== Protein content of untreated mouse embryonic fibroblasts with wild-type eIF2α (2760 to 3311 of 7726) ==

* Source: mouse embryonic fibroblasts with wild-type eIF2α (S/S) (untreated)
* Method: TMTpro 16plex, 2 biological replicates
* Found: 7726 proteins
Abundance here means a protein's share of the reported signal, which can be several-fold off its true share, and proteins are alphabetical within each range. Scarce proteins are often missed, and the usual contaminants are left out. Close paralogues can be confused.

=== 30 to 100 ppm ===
* UPF0690 protein C1orf52 homolog (2410004B18Rik)
* Protein Njmu-R1 (5730455P16Rik)
* ATP-binding cassette sub-family C member 4 (Abcc4)
* Isobutyryl-CoA dehydrogenase, mitochondrial (Acad8)
* Acyl-CoA-binding domain-containing protein 5 (Acbd5)
* Alpha-centractin (Actr1a)
* Aminoacylase-1 (Acy1)
* Disintegrin and metalloproteinase domain-containing protein 10 (Adam10)
* Alpha-adducin (Add1)
* Adhesion G protein-coupled receptor L2 (Adgrl2)
* ADP-dependent glucokinase (Adpgk)
* Acylglycerol kinase, mitochondrial (Agk)
* Activator of 90 kDa heat shock protein ATPase homolog 2 (Ahsa2)
* Adenylate kinase isoenzyme 1 (Ak1)
* Centrosome-associated protein ALMS1 (Alms1)
* Angiomotin-like protein 2 (Amotl2)
* Ankyrin-3 (Ank3)
* Ankyrin repeat and KH domain containing 1 (Ankhd1)
* Serine/threonine-protein phosphatase 6 regulatory ankyrin repeat subunit A (Ankrd28)
* Ankyrin repeat domain 50 (Ankrd50)
* Anoctamin-10 (Ano10)
* Amyloid beta precursor protein binding family B member 2 (Apbb2)
* MICOS complex subunit Mic26 (Apoo)
* ADP-ribosylation factor 6 (Arf6)
* Brefeldin A-inhibited guanine nucleotide-exchange protein 1 (Arfgef1)
* AT-rich interactive domain-containing protein 1B (Arid1b)
* E3 ubiquitin-protein ligase ARIH2 (Arih2)
* Armadillo repeat-containing protein 8 (Armc8)
* Argininosuccinate lyase (Asl)
* Cyclic AMP-dependent transcription factor ATF-7 (Atf7)
* Autophagy-related protein 2 homolog B (Atg2b)
* Cysteine protease ATG4B (Atg4b)
* Autophagy protein 5 (Atg5)
* Ubiquitin-like modifier-activating enzyme ATG7 (Atg7)
* Phospholipid-transporting ATPase IH (Atp11a)
* Phospholipid-transporting ATPase 11C (Atp11c)
* ATP synthase F(0) complex subunit f, mitochondrial (Atp5mf)
* V-type proton ATPase 116 kDa subunit a 1 (Atp6v0a1)
* V-type proton ATPase subunit F (Atp6v1f)
* Ataxin-2 (Atxn2)
* Lipid droplet-regulating VLDL assembly factor AUP1 (Aup1)
* BAG family molecular chaperone regulator 2 (Bag2)
* Breast cancer anti-estrogen resistance protein 1 (Bcar1)
* Branched-chain-amino-acid aminotransferase, mitochondrial (Bcat2)
* Bcl-2-like protein 13 (Bcl2l13)
* BolA-like protein 2 (Bola2)
* BolA-like protein 3 (Bola3)
* Breast cancer type 1 susceptibility protein homolog (Brca1)
* Bromodomain-containing protein 1 (Brd1)
* Bromodomain-containing protein 7 (Brd7)
* Breast cancer metastasis-suppressor 1-like protein (Brms1l)
* Transcription factor BTF3 homolog 4 (Btf3l4)
* Splicing factor Cactin (Cactin)
* Calcium-binding and coiled-coil domain-containing protein 1 (Calcoco1)
* Soluble calcium-activated nucleotidase 1 (Cant1)
* Calpain small subunit 1 (Capns1)
* E3 ubiquitin-protein ligase CBL (Cbl)
* Coiled-coil and C2 domain-containing protein 1B (Cc2d1b)
* Coiled-coil domain-containing protein 12 (Ccdc12)
* Coiled-coil domain-containing protein 186 (Ccdc186)
* Coiled-coil domain-containing protein 22 (Ccdc22)
* Coiled-coil domain-containing protein 91 (Ccdc91)
* Cyclin-H (Ccnh)
* Cyclin-T1 (Ccnt1)
* CD9 antigen (Cd9)
* Translation initiation factor eIF2 assembly protein (Cdc123)
* Hsp90 co-chaperone Cdc37-like 1 (Cdc37l1)
* Borealin (Cdca8)
* Cadherin-11 (Cdh11)
* Cyclin-dependent kinase 14 (Cdk14)
* Cyclin-dependent kinase 5 (Cdk5)
* Cyclin-dependent kinase 9 (Cdk9)
* CDKN2A-interacting protein (Cdkn2aip)
* CUGBP Elav-like family member 2 (Celf2)
* Centrosomal protein of 131 kDa (Cep131)
* Ceramide synthase 2 (Cers2)
* Cilia- and flagella-associated protein 20 (Cfap20)
* Cilia- and flagella-associated protein 36 (Cfap36)
* CGG triplet repeat-binding protein 1 (Cggbp1)
* Serine/threonine-protein kinase Chk1 (Chek1)
* Rab proteins geranylgeranyltransferase component A 1 (Chm)
* Charged multivesicular body protein 3 (Chmp3)
* Carbohydrate sulfotransferase 14 (Chst14)
* Cyclin-dependent kinases regulatory subunit 1 (Cks1b)
* Methylosome subunit pICln (Clns1a)
* Mitochondrial disaggregase (Clpb)
* N-acylneuraminate cytidylyltransferase (Cmas)
* CCHC-type zinc finger nucleic acid binding protein (Cnbp)
* CCR4-NOT transcription complex subunit 4 (Cnot4)
* Protein canopy homolog 2 (Cnpy2)
* Cytochrome c oxidase assembly factor 3 homolog, mitochondrial (Coa3)
* Conserved oligomeric Golgi complex subunit 2 (Cog2)
* Conserved oligomeric Golgi complex subunit 4 (Cog4)
* Collagen alpha-1(III) chain (Col3a1)
* Collectin-12 (Colec12)
* COMM domain-containing protein 9 (Commd9)
* COP9 signalosome complex subunit 8 (Cops8)
* Cytochrome c oxidase subunit 7A2, mitochondrial (Cox7a2)
* Carboxypeptidase E (Cpe)
* Cleavage and polyadenylation specificity factor subunit 4 (Cpsf4)
* Cytokine receptor-like factor 1 (Crlf1)
* Cytokine receptor-like factor 3 (Crlf3)
* Transcriptional repressor CTCF (Ctcf)
* Spliceosome-associated protein CWC15 homolog (Cwc15)
* Pre-mRNA-splicing factor CWC25 homolog (Cwc25)
* DDB1- and CUL4-associated factor 1 (Dcaf1)
* Deoxycytidine kinase (Dck)
* Dynactin subunit 3 (Dctn3)
* DCN1-like protein 1 (Dcun1d1)
* D-dopachrome decarboxylase (Ddt)
* ATP-dependent DNA helicase DDX31 (Ddx31)
* Microprocessor complex subunit DGCR8 (Dgcr8)
* Dihydroorotate dehydrogenase (quinone), mitochondrial (Dhodh)
* Dimethyladenosine transferase (Dimt1)
* DIS3-like exonuclease 2 (Dis3l2)
* DNA methyltransferase 1-associated protein 1 (Dmap1)
* DnaJ homolog subfamily B member 12 (Dnajb12)
* DnaJ homolog subfamily C member 24 (Dnajc24)
* DnaJ homolog subfamily C member 5 (Dnajc5)
* Ribonuclease 3 (Drosha)
* Sister chromatid cohesion protein DCC1 (DSCC1)
* Segment polarity protein dishevelled homolog DVL-2 (Dvl2)
* Dynein light chain 2, cytoplasmic (Dynll2)
* E3 ubiquitin-protein ligase DZIP3 (Dzip3)
* Extracellular matrix protein 1 (Ecm1)
* Protein ECT2 (Ect2)
* EH domain-binding protein 1 (Ehbp1)
* Histone-lysine N-methyltransferase EHMT2 (Ehmt2)
* Translation initiation factor eIF2B subunit delta (Eif2b4)
* Translation initiation factor eIF2B subunit epsilon (Eif2b5)
* Eukaryotic translation initiation factor 2D (Eif2d)
* Elongator complex protein 5 (Elp5)
* Echinoderm microtubule-associated protein-like 1 (Eml1)
* Echinoderm microtubule-associated protein-like 4 (Eml4)
* Beta-enolase (Eno3)
* Envelope polyprotein (env)
* Transcription and mRNA export factor ENY2 (Eny2)
* Ephrin type-B receptor 2 (Ephb2)
* GTPase Era, mitochondrial (Eral1)
* Endoplasmic reticulum lectin 1 (Erlec1)
* Endoplasmic reticulum metallopeptidase 1 (Ermp1)
* Persulfide dioxygenase ETHE1, mitochondrial (Ethe1)
* Exocyst complex component 5 (Exoc5)
* Exocyst complex component 6B (Exoc6b)
* Exosome complex component RRP4 (Exosc2)
* Exosome complex component RRP40 (Exosc3)
* Exosome complex component MTR3 (Exosc6)
* Exostosin-2 (Ext2)
* Protein phosphatase EYA4 (Eya4)
* Fatty-acid amide hydrolase 1 (Faah)
* Serine protease FAM111A (Fam111a)
* Protein FAM177A1 (Fam177a1)
* Protein FAM98A (Fam98a)
* F-BAR domain only protein 2 (Fcho2)
* Ferrochelatase, mitochondrial (Fech)
* FHF complex subunit HOOK interacting protein 2A (Fhip2a)
* Mitochondrial fission 1 protein (Fis1)
* Peptidyl-prolyl cis-trans isomerase FKBP8 (Fkbp8)
* Flotillin-1 (Flot1)
* Formin-1 (Fmn1)
* Protein farnesyltransferase/geranylgeranyltransferase type-1 subunit alpha (Fnta)
* Fos-related antigen 2 (Fosl2)
* Forkhead box protein K1 (Foxk1)
* FRY like transcription coactivator (Fryl)
* Ferritin (Ftl1)
* GRB2-associated-binding protein 1 (Gab1)
* GA-binding protein alpha chain (Gabpa)
* Polypeptide N-acetylgalactosaminyltransferase 2 (Galnt2)
* Lysosomal acid glucosylceramidase (Gba1)
* Golgi to ER traffic protein 4 homolog (Get4)
* Ribosome-releasing factor 2, mitochondrial (Gfm2)
* Vitamin K-dependent gamma-carboxylase (Ggcx)
* Glucose-induced degradation protein 8 homolog (Gid8)
* DNA replication complex GINS protein PSF3 (Gins3)
* DNA replication complex GINS protein SLD5 (Gins4)
* D-glucuronyl C5-epimerase (Glce)
* mRNA export factor GLE1 (Gle1)
* Glomulin (Glmn)
* Glutaredoxin-related protein 5, mitochondrial (Glrx5)
* Glutamine synthetase (Glul)
* Guanine nucleotide-binding protein G(i) subunit alpha-3 (Gnai3)
* Glucosamine-6-phosphate deaminase 1 (Gnpda1)
* Golgin subfamily A member 1 (Golga1)
* Protein GOLM2 (Golm2)
* Golgi-associated PDZ and coiled-coil motif-containing protein (Gopc)
* Glypican-1 (Gpc1)
* G-protein-signaling modulator 1 (Gpsm1)
* Probable glutathione peroxidase 8 (Gpx8)
* Protein C10 (Grcc10)
* Glyoxylate reductase/hydroxypyruvate reductase (Grhpr)
* Transcription initiation factor IIB (Gtf2b)
* General transcription factor 3C polypeptide 2 (Gtf3c2)
* General transcription factor IIIC, polypeptide 3 (Gtf3c3)
* G2 and S phase-expressed protein 1 (Gtse1)
* Guanylate kinase (Guk1)
* PTB domain-containing engulfment adapter protein 1 (Gulp1)
* Histone H1.1 (H1-1)
* H-2 class I histocompatibility antigen, D-B alpha chain (H2-D1/H2-L)
* Very-long-chain (3R)-3-hydroxyacyl-CoA dehydratase 3 (Hacd3)
* HBS1-like protein (Hbs1l)
* Protein deacetylase HDAC6 (Hdac6)
* Histone deacetylase 7 (Hdac7)
* HEAT repeat-containing protein 5A (Heatr5a)
* HECT-type E3 ubiquitin transferase (Herc1)
* E3 ubiquitin-protein ligase HERC2 (Herc2)
* Beta-hexosaminidase subunit beta (Hexb)
* Protein HGH1 homolog (Hgh1)
* 3-hydroxyisobutyrate dehydrogenase, mitochondrial (Hibadh)
* High mobility group protein 20A (Hmg20a)
* Heme oxygenase 1 (Hmox1)
* Heterogeneous nuclear ribonucleoprotein H2 (Hnrnph2)
* Heat shock factor-binding protein 1 (Hsbp1)
* Estradiol 17-beta-dehydrogenase 11 (Hsd17b11)
* Hydroxysteroid dehydrogenase-like protein 2 (Hsdl2)
* Heat shock protein beta-8 (Hspb8)
* Gamma-interferon-inducible lysosomal thiol reductase (Ifi30)
* Intraflagellar transport protein 74 homolog (Ift74)
* Insulin-like growth factor 2 mRNA-binding protein 2 (Igf2bp2)
* U3 small nucleolar ribonucleoprotein protein IMP4 (Imp4)
* Protein IMPACT (Impact)
* Integrator complex subunit 10 (Ints10)
* Integrator complex subunit 11 (Ints11)
* Integrator complex subunit 13 (IntS13)
* Integrator complex subunit 2 (Ints2)
* Integrator complex subunit 6 (Ints6)
* Integrator complex subunit 9 (Ints9)
* Importin-8 (Ipo8)
* IST1 homolog (Ist1)
* Pre-mRNA-splicing factor ISY1 homolog (Isy1)
* Integrin alpha-3 (Itga3)
* Intersectin-2 (Itsn2)
* Protein jagunal homolog 1 (Jagn1)
* Bifunctional arginine demethylase and lysyl-hydroxylase JMJD6 (Jmjd6)
* Jupiter microtubule associated homolog 1 (Jpt1)
* Transcription factor JunB (Junb)
* Histone acetyltransferase KAT7 (Kat7)
* Katanin p60 ATPase-containing subunit A1 (Katna1)
* Katanin p80 WD40 repeat-containing subunit B1 (Katnb1)
* Keratinocyte-associated transmembrane protein 2 (Kct2)
* Kinesin-like protein KIF14 (Kif14)
* Kinesin-like protein KIF22 (Kif22)
* Kinesin-like protein KIF3B (Kif3b)
* DNA/RNA-binding protein KIN17 (Kin)
* Kelch domain-containing protein 4 (Klhdc4)
* Outer kinetochore KNL1 complex subunit KNL1 (Knl1)
* Lysine-rich nucleolar protein 1 (Knop1)
* Small kinetochore-associated protein (Knstrn)
* Protein KRI1 homolog (Kri1)
* KRR1 small subunit processome component homolog (Krr1)
* Protein KTI12 homolog (Kti12)
* Serine beta-lactamase-like protein LACTB, mitochondrial (Lactb)
* Inner nuclear membrane protein Man1 (Lemd3)
* Leukocyte receptor cluster member 8 homolog (Leng8)
* Lipoyl synthase, mitochondrial (Lias)
* Protein lin-7 homolog C (Lin7c)
* Lethal(2) giant larvae protein homolog 1 (Llgl1)
* Lipopolysaccharide-responsive and beige-like anchor protein (Lrba)
* DISP complex protein LRCH3 (Lrch3)
* Volume-regulated anion channel subunit LRRC8C (Lrrc8c)
* Leucine-rich repeat and WD repeat-containing protein 1 (LRWD1)
* Protein LSM14 homolog B (Lsm14b)
* Latent-transforming growth factor beta-binding protein 3 (Ltbp3)
* Latexin (Lxn)
* Acyl-protein thioesterase 1 (Lypla1)
* Acyl-protein thioesterase 2 (Lypla2)
* Cation-dependent mannose-6-phosphate receptor (M6pr)
* E3 ubiquitin-protein transferase MAEA (Maea)
* Dolichyl-diphosphooligosaccharide--protein glycosyltransferase subunit MAGT1 (Magt1)
* Mannosyl-oligosaccharide 1,2-alpha-mannosidase IB (Man1a2)
* Mitogen-activated protein kinase kinase kinase kinase 5 (Map4k5)
* Mitogen-activated protein kinase 14 (Mapk14)
* MAP kinase-activated protein kinase 2 (Mapkapk2)
* E3 ubiquitin-protein ligase MARCHF5 (Marchf5)
* Serine/threonine-protein kinase MARK2 (Mark2)
* Muscleblind like splicing regulator 1 (Mbnl1)
* Methylcrotonoyl-CoA carboxylase subunit alpha, mitochondrial (Mccc1)
* Methylcrotonoyl-CoA carboxylase beta chain, mitochondrial (Mccc2)
* Germinal-center associated nuclear protein (Mcm3ap)
* Calcium uniporter regulatory subunit MCUb, mitochondrial (Mcub)
* Methyl-CpG-binding protein 2 (Mecp2)
* Mediator of RNA polymerase II transcription subunit 16 (Med16)
* Mediator of RNA polymerase II transcription subunit 4 (Med4)
* Maternal embryonic leucine zipper kinase (Melk)
* eEF1A lysine and N-terminal methyltransferase (Mettl13)
* tRNA N(3)-cytidine methyltransferase METTL2 (Mettl2)
* Mitofusin-2 (Mfn2)
* MAX gene-associated protein (Mga)
* Alpha-1,6-mannosyl-glycoprotein 2-beta-N-acetylglucosaminyltransferase (Mgat2)
* E3 ubiquitin-protein ligase MIB1 (Mib1)
* MICOS complex subunit MIC13 (Micos13)
* Calcium uptake protein 2, mitochondrial (Micu2)
* E3 ubiquitin-protein ligase makorin-2 (Mkrn2)
* ATPase MORC2A (Morc2a)
* 3-mercaptopyruvate sulfurtransferase (Mpst)
* MORF4 family-associated protein 1 (Mrfap1)
* Large ribosomal subunit protein uL3m (Mrpl3)
* Large ribosomal subunit protein bL32m (Mrpl32)
* Large ribosomal subunit protein mL38 (Mrpl38)
* Large ribosomal subunit protein mL41 (Mrpl41)
* Large ribosomal subunit protein mL44 (Mrpl44)
* Large ribosomal subunit protein mL46 (Mrpl46)
* Large ribosomal subunit protein mL62 (Mrpl58)
* Small ribosomal subunit protein mS34 (Mrps34)
* Small ribosomal subunit protein mS35 (Mrps35)
* Small ribosomal subunit protein uS5m (Mrps5)
* Ribosome-recycling factor, mitochondrial (Mrrf)
* Myocardin-related transcription factor B (Mrtfb)
* Microtubule cross-linking factor 2 (Mtcl2)
* Myotubularin-related protein 12 (Mtmr12)
* Myeloid-associated differentiation marker (Myadm)
* E3 ubiquitin-protein ligase MYCBP2 (Mycbp2)
* Myosin-14 (Myh14)
* Myosin regulatory light polypeptide 9 (Myl9)
* NEDD4-binding protein 1 (N4bp1)
* NGFI-A-binding protein 2 (Nab2)
* Alpha-N-acetylgalactosaminidase (Naga)
* Nucleosome assembly protein 1-like 4 (Nap1l4)
* Gamma-soluble NSF attachment protein (Napg)
* Neuroblastoma amplified sequence (Nbas)
* Neurochondrin (Ncdn)
* Nucleoporin NDC1 (Ndc1)
* Protein NDRG3 (Ndrg3)
* NADH dehydrogenase [ubiquinone] 1 alpha subcomplex subunit 12 (Ndufa12)
* NADH dehydrogenase [ubiquinone] 1 alpha subcomplex subunit 7 (Ndufa7)
* NADH dehydrogenase [ubiquinone] 1 alpha subcomplex assembly factor 2 (Ndufaf2)
* NADH:ubiquinone oxidoreductase core subunit V3 (Ndufv3)
* Adaptin ear-binding coat-associated protein 1 (Necap1)
* Protein NEDD1 (Nedd1)
* Serine/threonine-protein kinase Nek7 (Nek7)
* Negative elongation factor D (Nelfcd)
* Nuclear factor 1 B-type (Nfib)
* Nuclear factor 1 C-type (Nfic)
* Nuclear factor related to kappa-B-binding protein (Nfrkb)
* H/ACA ribonucleoprotein complex subunit 2 (Nhp2)
* Notchless protein homolog 1 (Nle1)
* N-myc-interactor (Nmi)
* Nitric oxide-associated protein 1 (Noa1)
* Ribosome biogenesis protein NOP53 (Nop53)
* Nucleolar protein 9 (Nop9)
* Nucleoplasmin-3 (Npm3)
* Atrial natriuretic peptide receptor 3 (Npr3)
* COUP transcription factor 2 (Nr2f2/Nr2f1)
* Glucocorticoid receptor (Nr3c1)
* 5'-nucleotidase domain-containing protein 3 (Nt5dc3)
* N-terminal Xaa-Pro-Lys N-methyltransferase 1 (Ntmt1)
* Cytosolic Fe-S cluster assembly factor NUBP1 (Nubp1)
* OCIA domain-containing protein 1 (Ociad1)
* Origin recognition complex subunit 2 (Orc2)
* Origin recognition complex subunit 4 (Orc4)
* Origin recognition complex subunit 6 (Orc6)
* Oxysterol-binding protein-related protein 11 (Osbpl11)
* Oxysterol-binding protein (Osbpl3)
* Oxysterol-binding protein-related protein 8 (Osbpl8)
* OTU domain-containing protein 7B (Otud7b)
* Endoplasmic reticulum protein SC65 (P3h4)
* Phosphofurin acidic cluster sorting protein 1 (Pacs1)
* Platelet-activating factor acetylhydrolase IB subunit alpha2 (Pafah1b2)
* Poly [ADP-ribose] polymerase 2 (Parp2)
* Protein mono-ADP-ribosyltransferase PARP3 (Parp3)
* Protein PAT1 homolog 1 (Patl1)
* PRKC apoptosis WT1 regulator protein (Pawr)
* PAX3- and PAX7-binding protein 1 (Paxbp1)
* Propionyl-CoA carboxylase alpha chain, mitochondrial (Pcca)
* Propionyl-CoA carboxylase beta chain, mitochondrial (Pccb)
* PCI domain-containing protein 2 (Pcid2)
* Prenylcysteine oxidase 1-like (Pcyox1l)
* Programmed cell death protein 10 (Pdcd10)
* Programmed cell death protein 2 (Pdcd2)
* Pyruvate dehydrogenase protein X component, mitochondrial (Pdhx)
* Astrocytic phosphoprotein PEA-15 (Pea15)
* Inactive tyrosine-protein kinase PEAK1 (Peak1)
* Peroxisomal trans-2-enoyl-CoA reductase (Pecr)
* Protein pelota homolog (Pelo)
* Peroxisomal biogenesis factor 19 (Pex19)
* Prefoldin subunit 1 (Pfdn1)
* Profilin-2 (Pfn2)
* Phosphatase and actin regulator 4 (Phactr4)
* Phosphorylated adapter RNA export protein (Phax)
* PHD finger protein 10 (Phf10)
* PHD finger protein 23 (Phf23)
* PHD finger protein 6 (Phf6)
* E3 SUMO-protein ligase PIAS4 (Pias4)
* Phosphatidylinositol 3-kinase regulatory subunit alpha (Pik3r1)
* 1-phosphatidylinositol 4,5-bisphosphate phosphodiesterase beta-1 (Plcb1)
* Pleckstrin homology domain-containing family G member 5 (Plekhg5)
* Pleckstrin homology domain-containing family O member 2 (Plekho2)
* Polyamine-modulated factor 1 (Pmf1)
* DNA polymerase alpha subunit B (Pola2)
* DNA polymerase delta subunit 3 (Pold3)
* DNA-directed RNA polymerase II subunit RPB7 (Polr2g)
* Inorganic pyrophosphatase 2, mitochondrial (Ppa2)
* Peptidyl-prolyl cis-trans isomerase C (Ppic)
* Inositol hexakisphosphate and diphosphoinositol-pentakisphosphate kinase (Ppip5k2)
* Protein phosphatase 1A (Ppm1a)
* Serine/threonine-protein phosphatase PP1-beta catalytic subunit (Ppp1cb)
* Protein phosphatase 1 regulatory subunit 12C (Ppp1r12c)
* Serine/threonine-protein phosphatase 2A 56 kDa regulatory subunit gamma isoform (Ppp2r5c)
* Serine/threonine-protein phosphatase 2A 56 kDa regulatory subunit epsilon isoform (Ppp2r5e)
* Lysosomal Pro-X carboxypeptidase (Prcp)
* Prolyl endopeptidase-like (Prepl)
* Protein arginine N-methyltransferase 9 (Prmt9)
* Pre-mRNA-splicing factor 38A (Prpf38a)
* Pre-mRNA-processing factor 39 (Prpf39)
* Protein PRRC1 (Prrc1)
* 26S proteasome non-ATPase regulatory subunit 10 (Psmd10)
* Proteasome assembly chaperone 4 (Psmg4)
* Phosphoserine phosphatase (Psph)
* Polypyrimidine tract-binding protein 2 (Ptbp2)
* Protein tyrosine phosphatase type IVA 2 (Ptp4a2)
* Tyrosine-protein phosphatase non-receptor type 9 (Ptpn9)
* Receptor-type tyrosine-protein phosphatase alpha (Ptpra)
* Pentraxin-related protein PTX3 (Ptx3)
* Transcriptional activator protein Pur-alpha (Pura)
* Pseudouridylate synthase PUS7L (Pus7l)
* Pyrroline-5-carboxylate reductase 3 (Pycr3)
* Ras-related protein Rab-12 (Rab12)
* Ras-related protein Rab-5A (Rab5a)
* Ras-related protein Ral-A (Rala)
* Ran-binding protein 10 (Ranbp10)
* Ras-related protein Rap-2c (Rap2c)
* Ras association (RalGDS/AF-6) and pleckstrin homology domains 1 (Raph1)
* Ras GTPase-activating protein 1 (Rasa1)
* RanBP-type and C3HC4-type zinc finger-containing protein 1 (Rbck1)
* RNA-binding protein 3 (Rbm3)
* RNA-binding protein 42 (Rbm42)
* Rabenosyn-5 (Rbsn)
* Retinol dehydrogenase 11 (Rdh11)
* Receptor expression-enhancing protein (Reep5)
* Proto-oncogene c-Rel (Rel)
* RAB11-binding protein RELCH (Relch)
* MHC class II regulatory factor RFX1 (Rfx1)
* Receptor-interacting serine/threonine-protein kinase 2 (Ripk2)
* Regulator of microtubule dynamics protein 3 (Rmdn3)
* Ribonuclease H2 subunit B (Rnaseh2b)
* RING finger protein 214 (Rnf214)
* mRNA-capping enzyme (Rngtt)
* Large ribosomal subunit protein uL30-like 1 (Rpl7l1)
* Regulation of nuclear pre-mRNA domain-containing protein 2 (Rprd2)
* Active regulator of SIRT1 (Rps19bp1)
* Small ribosomal subunit protein eS21 (Rps21)
* Small ribosomal subunit protein uS12 (Rps23)
* Ribosomal RNA-processing protein 7 homolog A (Rrp7a)
* RUN and FYVE domain-containing protein 1 (Rufy1)
* Retinoic acid receptor RXR-beta (Rxrb)
* Protein S100-A13 (S100a13)
* Protein SAAL1 (Saal1)
* SAM and SH3 domain-containing protein 1 (Sash1)
* Sec1 family domain-containing protein 2 (Scfd2)
* Secernin-1 (Scrn1)
* Syndecan-4 (Sdc4)
* Splicing regulator SDE2 (Sde2)
* Nucleoporin SEH1 (Seh1l)
* Septin-10 (Septin10)
* Histone-lysine N-methyltransferase SETDB1 (Setdb1)
* SKA complex subunit 3 (Ska3)
* Solute carrier family 12 member 4 (Slc12a4)
* Tricarboxylate transport protein, mitochondrial (Slc25a1)
* Acetyl-coenzyme A transporter 1 (Slc33a1)
* Ribosome biogenesis protein SLX9 homolog (Slx9)
* Mothers against decapentaplegic homolog 1 (Smad1)
* Structural maintenance of chromosomes protein 6 (Smc6)
* Sphingomyelin phosphodiesterase 4 (Smpd4)
* N-lysine methyltransferase SMYD2 (Smyd2)
* Synaptosomal-associated protein 29 (Snap29)
* Synaptosomal-associated protein 47 (Snap47)
* Smad nuclear-interacting protein 1 (Snip1)
* U1 small nuclear ribonucleoprotein C (Snrpc)
* Small nuclear ribonucleoprotein Sm D1 (Snrpd1)
* Small nuclear ribonucleoprotein G (Snrpg)
* Son of sevenless homolog 1 (Sos1)
* Transcription factor SOX-9 (Sox9)
* Kinetochore protein Spc25 (Spc25)
* Protein Spindly (Spdl1)
* Msx2-interacting protein (Spen)
* Sulfide:quinone oxidoreductase, mitochondrial (Sqor)
* Steroid receptor RNA activator 1 (Sra1)
* Serine/arginine-rich splicing factor 4 (Srsf4)
* Microtubule nucleation factor SSNA1 (Ssna1)
* RNA polymerase II subunit A C-terminal domain phosphatase SSU72 (Ssu72)
* Stromal interaction molecule 1 (Stim1)
* Stonin-1 (Ston1)
* Striatin-3 (Strn3)
* ATP-dependent RNA helicase SUPV3L1, mitochondrial (Supv3l1)
* Synaptopodin (Synpo)
* Transcription initiation factor TFIID subunit 6 (Taf6)
* RISC-loading complex subunit TARBP2 (Tarbp2)
* TBC1 domain family member 1 (Tbc1d1)
* TBC1 domain family member 13 (Tbc1d13)
* TBC1 domain family member 23 (Tbc1d23)
* Tubulin-specific chaperone C (Tbcc)
* F-box-like/WD repeat-containing protein TBL1XR1 (Tbl1xr1)
* THO complex subunit 3 (Thoc3)
* THO complex subunit 5 homolog (Thoc5)
* THO complex subunit 7 homolog (Thoc7)
* Thy-1 membrane glycoprotein (Thy1)
* Thymocyte nuclear protein 1 (Thyn1)
* Mitochondrial import inner membrane translocase subunit Tim9 (Timm9)
* Triokinase/FMN cyclase (Tkfc)
* Translation machinery-associated protein 7 (Tma7)
* Transmembrane emp24 domain-containing protein 4 (Tmed4)
* Transmembrane emp24 domain-containing protein 5 (Tmed5)
* Transmembrane protein 263 (Tmem263)
* Transmembrane protein 33 (Tmem33)
* Trimethyllysine dioxygenase, mitochondrial (Tmlhe)
* Protein disulfide-isomerase TMX3 (Tmx3)
* Tensin-3 (Tns3)
* Target of EGR1 protein 1 (Toe1)
* Torsin-1A-interacting protein 2 (Tor1aip2)
* TNF receptor-associated factor 2 (Traf2)
* Trafficking protein particle complex subunit 13 (Trappc13)
* Trafficking protein particle complex subunit 3 (Trappc3)
* Trafficking protein particle complex subunit 9 (Trappc9)
* E3 ubiquitin-protein ligase TRIM33 (Trim33)
* tRNA-splicing endonuclease subunit Sen34 (Tsen34)
* Thioredoxin domain-containing protein 9 (Txndc9)
* S-adenosyl-L-methionine-dependent tRNA 4-demethylwyosine synthase TYW1 (Tyw1)
* Ubiquitin-conjugating enzyme E2 S (Ube2s)
* Ubiquitin-like protein 4A (Ubl4a)
* UBX domain-containing protein 4 (Ubxn4)
* Uridine-cytidine kinase 2 (Uck2)
* E3 ubiquitin-protein ligase UHRF2 (Uhrf2)
* Protein unc-119 homolog B (Unc119b)
* Ubiquitin carboxyl-terminal hydrolase 28 (Usp28)
* UDP-glucuronic acid decarboxylase 1 (Uxs1)
* Vesicle-associated membrane protein 7 (Vamp7)
* Vascular cell adhesion protein 1 (Vcam1)
* Vacuolar protein sorting-associated protein 28 homolog (Vps28)
* Vacuolar protein sorting-associated protein 29 (Vps29)
* Vacuolar protein sorting-associated protein 52 homolog (Vps52)
* Serine/threonine-protein kinase VRK2 (Vrk2)
* von Willebrand factor A domain-containing protein 8 (Vwa8)
* WASH complex subunit 1 (Washc1)
* WD repeat-containing protein 41 (Wdr41)
* WD repeat domain phosphoinositide-interacting protein 3 (Wdr45b)
* WD repeat-containing protein 5 (Wdr5)
* Protein wntless homolog (Wls)
* Pre-mRNA-splicing regulator WTAP (Wtap)
* Protein WWC2 (Wwc2)
* DNA repair protein XRCC4 (Xrcc4)
* YEATS domain-containing protein 4 (Yeats4)
* Tyrosine-protein kinase Yes (Yes1)
* Threonylcarbamoyl-AMP synthase (Yrdc)
* YTH domain-containing family protein 1 (Ythdf1)
* Zinc finger C2HC domain-containing protein 1A (Zc2hc1a)
* Endoribonuclease ZC3H12A (Zc3h12a)
* Zinc finger CCCH type containing 7B (Zc3h7b)
* Zinc finger C3HC-type protein 1 (Zc3hc1)
* Zinc finger MYM-type protein 2 (Zmym2)
* E3 ubiquitin-protein ligase ZNF598 (Znf598)
* Zinc-regulated GTPase metalloprotein activator 1 (Zng1)
* Protein zwilch homolog (Zwilch)
* Protein zyg-11 homolog B (Zyg11b)